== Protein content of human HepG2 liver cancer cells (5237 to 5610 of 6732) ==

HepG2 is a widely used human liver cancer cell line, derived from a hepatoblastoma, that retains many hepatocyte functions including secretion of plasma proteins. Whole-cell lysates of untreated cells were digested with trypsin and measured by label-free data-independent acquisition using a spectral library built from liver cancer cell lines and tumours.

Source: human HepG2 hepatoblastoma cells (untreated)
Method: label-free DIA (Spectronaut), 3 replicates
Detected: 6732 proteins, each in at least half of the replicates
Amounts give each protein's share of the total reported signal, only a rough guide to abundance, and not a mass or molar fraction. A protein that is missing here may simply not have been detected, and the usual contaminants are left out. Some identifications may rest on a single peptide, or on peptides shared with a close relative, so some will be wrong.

ERI3 ERI1 exoribonuclease 3	11 ppm
SRPK2 SRSF protein kinase 2	11 ppm
DAPK3 Death-associated protein kinase 3	11 ppm
TEAD1 Transcriptional enhancer factor TEF-1	11 ppm
RNF181 E3 ubiquitin-protein ligase RNF181	11 ppm
PPP2R5A Serine/threonine-protein phosphatase 2A 56 kDa regulatory subunit alpha isoform	11 ppm
SPATS2 Spermatogenesis-associated serine-rich protein 2	11 ppm
PRUNE1 Exopolyphosphatase PRUNE1	11 ppm
E2F4 Transcription factor E2F4	11 ppm
GALNT4 Polypeptide N-acetylgalactosaminyltransferase 4	11 ppm
PLEKHA6 Pleckstrin homology domain-containing family A member 6	11 ppm
AK6 Adenylate kinase isoenzyme 6	11 ppm
SMTN Smoothelin	11 ppm
FCHO2 F-BAR domain only protein 2	11 ppm
EP300 Histone acetyltransferase p300	11 ppm
MMAA Methylmalonic aciduria type A protein, mitochondrial	11 ppm
ARR3 Arrestin-C	11 ppm
FRK Tyrosine-protein kinase FRK	11 ppm
COL6A3 Collagen alpha-3(VI) chain	11 ppm
TAF8 Transcription initiation factor TFIID subunit 8	11 ppm
DHX29 ATP-dependent RNA helicase DHX29	11 ppm
SNAP29 Synaptosomal-associated protein 29	11 ppm
TGFBRAP1 Transforming growth factor-beta receptor-associated protein 1	11 ppm
POLR2L DNA-directed RNA polymerases I, II, and III subunit RPABC5	11 ppm
PDZD11 PDZ domain-containing protein 11	11 ppm
DNAAF10 Dynein axonemal assembly factor 10	11 ppm
NEK7 Serine/threonine-protein kinase Nek7	11 ppm
THAP11 THAP domain-containing protein 11	11 ppm
IL32 Interleukin-32	11 ppm
CAMK1 Calcium/calmodulin-dependent protein kinase type 1	11 ppm
SIDT2 SID1 transmembrane family member 2	11 ppm
BRD7 Bromodomain-containing protein 7	11 ppm
CYB561D2 Transmembrane reductase CYB561D2	11 ppm
RABEP2 Rab GTPase-binding effector protein 2	11 ppm
CIAO3 Cytosolic iron-sulfur assembly component 3	11 ppm
WDR41 WD repeat-containing protein 41	11 ppm
EHD2 EH domain-containing protein 2	11 ppm
TUT7 Terminal uridylyltransferase 7	11 ppm
AS3MT Arsenite methyltransferase	11 ppm
FLVCR1 Choline/ethanolamine transporter FLVCR1	11 ppm
RNF113A E3 ubiquitin-protein ligase RNF113A	11 ppm
FHL3 Four and a half LIM domains protein 3	11 ppm
DHRS3 Short-chain dehydrogenase/reductase 3	11 ppm
PLCXD1 PI-PLC X domain-containing protein 1	11 ppm
FNBP1 Formin-binding protein 1	11 ppm
CASP6 Caspase-6	11 ppm
THEM4 Acyl-coenzyme A thioesterase THEM4	11 ppm
NBR1 Next to BRCA1 gene 1 protein	11 ppm
HDAC4 Histone deacetylase 4	11 ppm
KBTBD2 Kelch repeat and BTB domain-containing protein 2	11 ppm
NR2C2AP Nuclear receptor 2C2-associated protein	11 ppm
PRKAB1 5'-AMP-activated protein kinase subunit beta-1	11 ppm
GSDMD Gasdermin-D	11 ppm
GBA1 Lysosomal acid glucosylceramidase	11 ppm
CALCOCO2 Calcium-binding and coiled-coil domain-containing protein 2	11 ppm
TRMT61B tRNA (adenine(58)-N(1))-methyltransferase, mitochondrial	11 ppm
B3GLCT Beta-1,3-glucosyltransferase	11 ppm
LPIN2 Phosphatidate phosphatase LPIN2	11 ppm
ACTR5 Actin-related protein 5	11 ppm
ATG2B Autophagy-related protein 2 homolog B	11 ppm
RAB12 Ras-related protein Rab-12	11 ppm
TMEM37 Voltage-dependent calcium channel gamma-like subunit	11 ppm
SMG1 Serine/threonine-protein kinase SMG1	11 ppm
EHMT1 Histone-lysine N-methyltransferase EHMT1	11 ppm
SH3GLB2 Endophilin-B2	11 ppm
NAA40 N-alpha-acetyltransferase 40	11 ppm
PALMD Palmdelphin	11 ppm
AP4S1 AP-4 complex subunit sigma-1	11 ppm
MTG2 Mitochondrial ribosome-associated GTPase 2	11 ppm
ALDH1L2 Mitochondrial 10-formyltetrahydrofolate dehydrogenase	11 ppm
CYP4V2 Cytochrome P450 4V2	11 ppm
PEX5 Peroxisomal targeting signal 1 receptor	11 ppm
NANP N-acylneuraminate-9-phosphatase	11 ppm
PEX6 Peroxisomal ATPase PEX6	11 ppm
SGO2 Shugoshin 2	11 ppm
ATG7 Ubiquitin-like modifier-activating enzyme ATG7	11 ppm
POLA2 DNA polymerase alpha subunit B	11 ppm
MEAF6 Chromatin modification-related protein MEAF6	11 ppm
WEE1 Wee1-like protein kinase	11 ppm
RIPOR1 Rho family-interacting cell polarization regulator 1	11 ppm
ABHD3 Phospholipase ABHD3	11 ppm
CDCA2 Cell division cycle-associated protein 2	11 ppm
NSL1 Kinetochore-associated protein NSL1 homolog	11 ppm
NIPSNAP3A Protein NipSnap homolog 3A	11 ppm
ADAP1 Arf-GAP with dual PH domain-containing protein 1	11 ppm
GTF2H2 General transcription factor IIH subunit 2	11 ppm
CCNT1 Cyclin-T1	11 ppm
CHMP7 Charged multivesicular body protein 7	11 ppm
ZCCHC10 Zinc finger CCHC domain-containing protein 10	11 ppm
TLN2 Talin-2	11 ppm
PIGX GPI alpha-1,4-mannosyltransferase I, stabilizing subunit	11 ppm
IL6ST Interleukin-6 receptor subunit beta	11 ppm
PATJ InaD-like protein	11 ppm
BRD8 Bromodomain-containing protein 8	11 ppm
ADH1B All-trans-retinol dehydrogenase [NAD(+)] ADH1B	11 ppm
MAP2K1 Dual specificity mitogen-activated protein kinase kinase 1	11 ppm
CSNK1G3 Casein kinase I isoform gamma-3	11 ppm
MAPK8 Mitogen-activated protein kinase 8	11 ppm
TLCD4 TLC domain-containing protein 4	11 ppm
EYA3 Protein phosphatase EYA3	11 ppm
KIF20A Kinesin-like protein KIF20A	11 ppm
SLC30A5 Proton-coupled zinc antiporter SLC30A5	11 ppm
USP19 Ubiquitin carboxyl-terminal hydrolase 19	11 ppm
MICU1 Calcium uptake protein 1, mitochondrial	11 ppm
UNK RING finger protein unkempt homolog	11 ppm
SNX8 Sorting nexin-8	11 ppm
ESS2 Splicing factor ESS-2 homolog	11 ppm
RAB11FIP1 Rab11 family-interacting protein 1	11 ppm
GREB1 Protein GREB1	11 ppm
ZNF217 Zinc finger protein 217	11 ppm
GDPD3 Lysophospholipase D GDPD3	11 ppm
FAM32A Protein FAM32A	11 ppm
FCRL3 Fc receptor-like protein 3	11 ppm
INPP5A Inositol polyphosphate-5-phosphatase A	11 ppm
MFAP3 Microfibril-associated glycoprotein 3	11 ppm
TBC1D17 TBC1 domain family member 17	11 ppm
NKD1 Protein naked cuticle homolog 1	11 ppm
TRAPPC10 Trafficking protein particle complex subunit 10	11 ppm
MTFR1L Mitochondrial fission regulator 1-like	11 ppm
TMEM135 Transmembrane protein 135	11 ppm
TSPO Translocator protein	11 ppm
PCGF6 Polycomb group RING finger protein 6	11 ppm
ZDHHC20 Palmitoyltransferase ZDHHC20	11 ppm
CUX1 Homeobox protein cut-like 1	11 ppm
DAGLB Diacylglycerol lipase-beta	11 ppm
SHKBP1 SH3KBP1-binding protein 1	11 ppm
GCKR Glucokinase regulatory protein	11 ppm
PIGO GPI ethanolamine phosphate transferase 3, catalytic subunit	11 ppm
AKAP10 A-kinase anchor protein 10, mitochondrial	11 ppm
TRIT1 tRNA dimethylallyltransferase	11 ppm
GATA4 Transcription factor GATA-4	11 ppm
HDAC6 Protein deacetylase HDAC6	11 ppm
VAMP7 Vesicle-associated membrane protein 7	11 ppm
IFRD2 Interferon-related developmental regulator 2	11 ppm
WASHC5 WASH complex subunit 5	11 ppm
RSBN1L Lysine-specific demethylase RSBN1L	11 ppm
TSKU Tsukushi	11 ppm
ZKSCAN1 Zinc finger protein with KRAB and SCAN domains 1	11 ppm
MRPL51 Large ribosomal subunit protein mL51	11 ppm
WIZ Protein Wiz	11 ppm
DSN1 Kinetochore-associated protein DSN1 homolog	11 ppm
DMAC2 Distal membrane-arm assembly complex protein 2	11 ppm
SPEN Msx2-interacting protein	11 ppm
RPAIN RPA-interacting protein	11 ppm
ADGRL2 Adhesion G protein-coupled receptor L2	11 ppm
TNFAIP3 Tumor necrosis factor alpha-induced protein 3	11 ppm
CHCHD4 Mitochondrial intermembrane space import and assembly protein 40	11 ppm
CACUL1 CDK2-associated and cullin domain-containing protein 1	11 ppm
UBE2V2 Ubiquitin-conjugating enzyme E2 variant 2	11 ppm
WIPI2 WD repeat domain phosphoinositide-interacting protein 2	10 ppm
NOL8 Nucleolar protein 8	10 ppm
ABI2 Abl interactor 2	10 ppm
TANK TRAF family member-associated NF-kappa-B activator	10 ppm
C19orf25 UPF0449 protein C19orf25	10 ppm
ABHD6 Monoacylglycerol lipase ABHD6	10 ppm
SLAIN2 SLAIN motif-containing protein 2	10 ppm
SHROOM1 Protein Shroom1	10 ppm
NFIX Nuclear factor 1 X-type	10 ppm
STARD3NL STARD3 N-terminal-like protein	10 ppm
GTSE1 G2 and S phase-expressed protein 1	10 ppm
EML3 Echinoderm microtubule-associated protein-like 3	10 ppm
STAU2 Double-stranded RNA-binding protein Staufen homolog 2	10 ppm
AKAP13 A-kinase anchor protein 13	10 ppm
PIAS4 E3 SUMO-protein ligase PIAS4	10 ppm
ING2 Inhibitor of growth protein 2	10 ppm
SH2B1 SH2B adapter protein 1	10 ppm
ACTR6 Actin-related protein 6	10 ppm
TMEM167B Protein kish-B	10 ppm
MICB MHC class I polypeptide-related sequence B	10 ppm
RABGAP1L Rab GTPase-activating protein 1-like, isoform 10	10 ppm
SDC4 Syndecan-4	10 ppm
MDK Midkine	10 ppm
MOCS3 Adenylyltransferase and sulfurtransferase MOCS3	10 ppm
AKAP9 A-kinase anchor protein 9	10 ppm
WAC WW domain-containing adapter protein with coiled-coil	10 ppm
MAP4K2 Mitogen-activated protein kinase kinase kinase kinase 2	10 ppm
AARSD1 Alanyl-tRNA editing protein Aarsd1	10 ppm
PPIC Peptidyl-prolyl cis-trans isomerase C	10 ppm
TOP3A DNA topoisomerase 3-alpha	10 ppm
RFX1 MHC class II regulatory factor RFX1	10 ppm
POLE2 DNA polymerase epsilon subunit 2	10 ppm
STARD7 StAR-related lipid transfer protein 7, mitochondrial	10 ppm
MBNL3 Muscleblind-like protein 3	10 ppm
ZBTB33 Transcriptional regulator Kaiso	10 ppm
TRAPPC8 Trafficking protein particle complex subunit 8	10 ppm
CEP170 Centrosomal protein of 170 kDa	10 ppm
MRFAP1 MORF4 family-associated protein 1	10 ppm
ZFC3H1 Zinc finger C3H1 domain-containing protein	10 ppm
PLEKHS1 Pleckstrin homology domain-containing family S member 1	10 ppm
GPN3 GPN-loop GTPase 3	10 ppm
PCF11 Pre-mRNA cleavage complex 2 protein Pcf11	10 ppm
HYAL2 Hyaluronidase-2	10 ppm
SLC5A3 Sodium/myo-inositol cotransporter	10 ppm
MAEA E3 ubiquitin-protein transferase MAEA	10 ppm
IGF2 Insulin-like growth factor 2	10 ppm
TESC Calcineurin B homologous protein 3	10 ppm
HACD1 Very-long-chain (3R)-3-hydroxyacyl-CoA dehydratase 1	10 ppm
CYHR1 Cysteine and histidine-rich protein 1	10 ppm
PIR Pirin	10 ppm
INPP5F Phosphatidylinositide phosphatase SAC2	10 ppm
KDM7A Lysine-specific demethylase 7A	10 ppm
WDR37 WD repeat-containing protein 37	10 ppm
PUSL1 tRNA pseudouridine synthase-like 1	10 ppm
RABEP1 Rab GTPase-binding effector protein 1	10 ppm
MZT2B Mitotic-spindle organizing protein 2B	10 ppm
DNAJB6 DnaJ homolog subfamily B member 6	10 ppm
TRMT10A tRNA methyltransferase 10 homolog A	10 ppm
PPL Periplakin	10 ppm
SMYD3 Histone-lysine N-methyltransferase SMYD3	10 ppm
TELO2 Telomere length regulation protein TEL2 homolog	10 ppm
CARNMT1 Carnosine N-methyltransferase	10 ppm
DCAF8 DDB1- and CUL4-associated factor 8	10 ppm
TBC1D8B TBC1 domain family member 8B	10 ppm
SLC23A2 Solute carrier family 23 member 2	10 ppm
VPS8 Vacuolar protein sorting-associated protein 8 homolog	10 ppm
GMEB2 Glucocorticoid modulatory element-binding protein 2	10 ppm
TLK1 Serine/threonine-protein kinase tousled-like 1	10 ppm
POLR2I DNA-directed RNA polymerase II subunit RPB9	10 ppm
FIGNL1 Fidgetin-like protein 1	10 ppm
TOMM40L Mitochondrial import receptor subunit TOM40B	10 ppm
MKRN2 E3 ubiquitin-protein ligase makorin-2	10 ppm
MEF2D Myocyte-specific enhancer factor 2D	10 ppm
SLC39A10 Zinc transporter ZIP10	10 ppm
ACVR1 Activin receptor type-1	10 ppm
ZNF629 Zinc finger protein 629	10 ppm
C2orf69 Mitochondrial protein C2orf69	10 ppm
MOSPD2 Motile sperm domain-containing protein 2	10 ppm
KIF13A Kinesin-like protein KIF13A	10 ppm
TENT2 Poly(A) RNA polymerase GLD2	10 ppm
ARFGEF3 Brefeldin A-inhibited guanine nucleotide-exchange protein 3	10 ppm
STEEP1 STING ER exit protein	10 ppm
RUFY3 Protein RUFY3	10 ppm
LMF1 Lipase maturation factor 1	10 ppm
ZFY/ZFX Zinc finger Y-chromosomal protein	10 ppm
ATP13A3 Polyamine-transporting ATPase 13A3	10 ppm
ANO10 Anoctamin-10	10 ppm
NFKBIB NF-kappa-B inhibitor beta	10 ppm
SENP7 Sentrin-specific protease 7	10 ppm
MNAT1 CDK-activating kinase assembly factor MAT1	10 ppm
HEATR5B HEAT repeat-containing protein 5B	10 ppm
CEBPG CCAAT/enhancer-binding protein gamma	10 ppm
INPP5D Phosphatidylinositol 3,4,5-trisphosphate 5-phosphatase 1	10 ppm
TOM1L1 TOM1-like protein 1	10 ppm
PAPSS2 Bifunctional 3'-phosphoadenosine 5'-phosphosulfate synthase 2	10 ppm
NAV2 Neuron navigator 2	10 ppm
TAF6L TAF6-like RNA polymerase II p300/CBP-associated factor-associated factor 65 kDa subunit 6L	10 ppm
CRIP1 Cysteine-rich protein 1	10 ppm
ELP4 Elongator complex protein 4	10 ppm
EIF2AK4 eIF-2-alpha kinase GCN2	10 ppm
MED10 Mediator of RNA polymerase II transcription subunit 10	10 ppm
ZDHHC3 Palmitoyltransferase ZDHHC3	9.9 ppm
BORCS6 BLOC-1-related complex subunit 6	9.9 ppm
RDH10 Retinol dehydrogenase 10	9.9 ppm
PI4K2B Phosphatidylinositol 4-kinase type 2-beta	9.9 ppm
SLC19A2 Thiamine transporter 1	9.9 ppm
OTUD4 OTU domain-containing protein 4	9.9 ppm
MGAT4B Alpha-1,3-mannosyl-glycoprotein 4-beta-N-acetylglucosaminyltransferase B	9.9 ppm
PLXND1 Plexin-D1	9.9 ppm
ZBTB7A Zinc finger and BTB domain-containing protein 7A	9.9 ppm
GINS1 DNA replication complex GINS protein PSF1	9.9 ppm
FXYD3 FXYD domain-containing ion transport regulator 3	9.9 ppm
TYW1B/TYW1 S-adenosyl-L-methionine-dependent tRNA 4-demethylwyosine synthase TYW1B	9.9 ppm
DTX3L E3 ubiquitin-protein ligase DTX3L	9.9 ppm
PRKRIP1 PRKR-interacting protein 1	9.9 ppm
TRAPPC12 Trafficking protein particle complex subunit 12	9.9 ppm
RPS6KA4 Ribosomal protein S6 kinase alpha-4	9.8 ppm
GGA1 ADP-ribosylation factor-binding protein GGA1	9.8 ppm
SP2 Transcription factor Sp2	9.8 ppm
TMEM94 Transmembrane protein 94	9.8 ppm
TSPAN13 Tetraspanin-13	9.8 ppm
DPY19L4 Probable C-mannosyltransferase DPY19L4	9.8 ppm
CMIP C-Maf-inducing protein	9.8 ppm
DGKA Diacylglycerol kinase alpha	9.8 ppm
MED11 Mediator of RNA polymerase II transcription subunit 11	9.8 ppm
FAM210A Protein FAM210A	9.8 ppm
EP400 E1A-binding protein p400	9.8 ppm
FASTK Fas-activated serine/threonine kinase	9.8 ppm
PCYOX1L Prenylcysteine oxidase 1-like	9.8 ppm
DCDC2 Doublecortin domain-containing protein 2	9.8 ppm
ZBTB7B Zinc finger and BTB domain-containing protein 7B	9.8 ppm
RHPN2 Rhophilin-2	9.8 ppm
USP27X Ubiquitin carboxyl-terminal hydrolase 27	9.7 ppm
EIF1B Eukaryotic translation initiation factor 1b	9.7 ppm
SULT1A2 Sulfotransferase 1A2	9.7 ppm
CEMIP Cell migration-inducing and hyaluronan-binding protein	9.7 ppm
NUS1 Dehydrodolichyl diphosphate synthase complex subunit NUS1	9.7 ppm
PBX2 Pre-B-cell leukemia transcription factor 2	9.7 ppm
GATC Glutamyl-tRNA(Gln) amidotransferase subunit C, mitochondrial	9.7 ppm
PRKD2 Serine/threonine-protein kinase D2	9.7 ppm
ZNF148 Zinc finger protein 148	9.7 ppm
ZNF24 Zinc finger protein 24	9.7 ppm
TM2D3 TM2 domain-containing protein 3	9.7 ppm
ZFAND1 AN1-type zinc finger protein 1	9.7 ppm
COPS7A COP9 signalosome complex subunit 7a	9.7 ppm
ABHD13 Protein ABHD13	9.7 ppm
PTGR2 Prostaglandin reductase 2	9.7 ppm
STX2 Syntaxin-2	9.7 ppm
PHAX Phosphorylated adapter RNA export protein	9.7 ppm
KDM6A Lysine-specific demethylase 6A	9.6 ppm
SLC2A4 Solute carrier family 2, facilitated glucose transporter member 4	9.6 ppm
MARK2 Serine/threonine-protein kinase MARK2	9.6 ppm
NUSAP1 Nucleolar and spindle-associated protein 1	9.6 ppm
ZDHHC18 Palmitoyltransferase ZDHHC18	9.6 ppm
SP1 Transcription factor Sp1	9.6 ppm
TMEM9B Transmembrane protein 9B	9.6 ppm
SLC25A32 Solute carrier family 25 member 32	9.6 ppm
RAP1GAP Rap1 GTPase-activating protein 1	9.6 ppm
NFYA Nuclear transcription factor Y subunit alpha	9.6 ppm
COQ8B Atypical kinase COQ8B, mitochondrial	9.6 ppm
ANAPC10 Anaphase-promoting complex subunit 10	9.6 ppm
SMG5 Nonsense-mediated mRNA decay factor SMG5	9.6 ppm
ABCC6 ATP-binding cassette sub-family C member 6	9.6 ppm
TMEM39A Transmembrane protein 39A	9.6 ppm
GALT Galactose-1-phosphate uridylyltransferase	9.6 ppm
RIC8A Chaperone Ric-8A	9.6 ppm
NEMF Ribosome quality control complex subunit NEMF	9.5 ppm
GMEB1 Glucocorticoid modulatory element-binding protein 1	9.5 ppm
NCAPG2 Condensin-2 complex subunit G2	9.5 ppm
BAIAP2L1 BAR/IMD domain-containing adapter protein 2-like 1	9.5 ppm
TSC2 Tuberin	9.5 ppm
MBNL1 Muscleblind-like protein 1	9.5 ppm
PLEKHB2 Pleckstrin homology domain-containing family B member 2	9.5 ppm
RASA4B/RASA4 Ras GTPase-activating protein 4B	9.5 ppm
SLC25A40 Mitochondrial glutathione transporter SLC25A40	9.5 ppm
SLC35D1 Nucleotide sugar transporter SLC35D1	9.5 ppm
SELENOO Protein adenylyltransferase SelO, mitochondrial	9.5 ppm
MED18 Mediator of RNA polymerase II transcription subunit 18	9.5 ppm
PITHD1 PITH domain-containing protein 1	9.5 ppm
SNX7 Sorting nexin-7	9.5 ppm
TRAPPC5 Trafficking protein particle complex subunit 5	9.5 ppm
ATRX Transcriptional regulator ATRX	9.5 ppm
CRLF3 Cytokine receptor-like factor 3	9.5 ppm
GOLGA1 Golgin subfamily A member 1	9.5 ppm
EFL1 Elongation factor-like GTPase 1	9.5 ppm
TOR4A Torsin-4A	9.4 ppm
ASPHD1 Aspartate beta-hydroxylase domain-containing protein 1	9.4 ppm
DNAJB14 DnaJ homolog subfamily B member 14	9.4 ppm
IQCB1 IQ calmodulin-binding motif-containing protein 1	9.4 ppm
RASA1 Ras GTPase-activating protein 1	9.4 ppm
SLC41A3 Solute carrier family 41 member 3	9.4 ppm
RELCH RAB11-binding protein RELCH	9.4 ppm
TRPC4AP Short transient receptor potential channel 4-associated protein	9.4 ppm
ASF1B Histone chaperone ASF1B	9.4 ppm
MED6 Mediator of RNA polymerase II transcription subunit 6	9.4 ppm
RFFL E3 ubiquitin-protein ligase rififylin	9.4 ppm
ERAP1 Endoplasmic reticulum aminopeptidase 1	9.4 ppm
CSTF2T Cleavage stimulation factor subunit 2 tau variant	9.4 ppm
TIMM10B Mitochondrial import inner membrane translocase subunit Tim10 B	9.4 ppm
SLC5A9 Sodium/glucose cotransporter 4	9.4 ppm
IQGAP3 Ras GTPase-activating-like protein IQGAP3	9.4 ppm
NUB1 NEDD8 ultimate buster 1	9.3 ppm
PCSK9 Proprotein convertase subtilisin/kexin type 9	9.3 ppm
NBEAL1 Neurobeachin-like protein 1	9.3 ppm
ZNF668 Zinc finger protein 668	9.3 ppm
ADCY9 Adenylate cyclase type 9	9.3 ppm
SMIM14 Small integral membrane protein 14	9.3 ppm
STK3 Serine/threonine-protein kinase 3	9.3 ppm
RNF214 RING finger protein 214	9.3 ppm
SLC27A3 Long-chain fatty acid transport protein 3	9.3 ppm
HAUS3 HAUS augmin-like complex subunit 3	9.3 ppm
WASHC2A WASH complex subunit 2A	9.3 ppm
BBC3 Bcl-2-binding component 3, isoforms 1/2	9.3 ppm
DPAGT1 UDP-N-acetylglucosamine--dolichyl-phosphate N-acetylglucosaminephosphotransferase	9.3 ppm
XRN1 5'-3' exoribonuclease 1	9.3 ppm
OXR1 Oxidation resistance protein 1	9.3 ppm
CCDC126 Coiled-coil domain-containing protein 126	9.3 ppm
ERICH1 Glutamate-rich protein 1	9.2 ppm
TAF3 Transcription initiation factor TFIID subunit 3	9.2 ppm
SERPINA6 Corticosteroid-binding globulin	9.2 ppm
DHX34 Probable ATP-dependent RNA helicase DHX34	9.2 ppm
MET Hepatocyte growth factor receptor	9.2 ppm
WDR44 WD repeat-containing protein 44	9.2 ppm
TXNDC11 Thioredoxin domain-containing protein 11	9.2 ppm
UCKL1 Uridine-cytidine kinase-like 1	9.2 ppm